Glutathione S-transferase (GSTA3) in Macaca mulatta

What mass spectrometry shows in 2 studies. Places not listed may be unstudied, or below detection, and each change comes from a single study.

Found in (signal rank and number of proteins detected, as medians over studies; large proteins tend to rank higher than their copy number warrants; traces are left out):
adrenal gland  #8 of 7100 (1 study)
duodenum  #16 of 5900 (1 study)
stomach  #62 of 6600 (1 study)
pancreas  #180 of 5300 (1 study)
ovary  #170 of 4400 (1 study)
fallopian tube  #220 of 6400 (1 study)
lung  #600 of 6200 (1 study)
kidney  #830 of 5900 (1 study)
ileocecum  #1100 of 5300 (1 study)
facial skin  #920 of 3400 (1 study)
uterus  #2000 of 4800 (1 study)
skin of back  #2100 of 5300 (1 study)
cecum  #2400 of 6500 (1 study)
spleen  #2500 of 6400 (1 study)
thymus  #4700 of 6800 (1 study)

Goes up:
gestation day 110 vs day 85 — albumin-depleted amniotic fluid from pregnant rhesus macaques — 2.7x (n=7)
gestation day 135 vs day 85 — albumin-depleted amniotic fluid from pregnant rhesus macaques — 3.1x (n=7)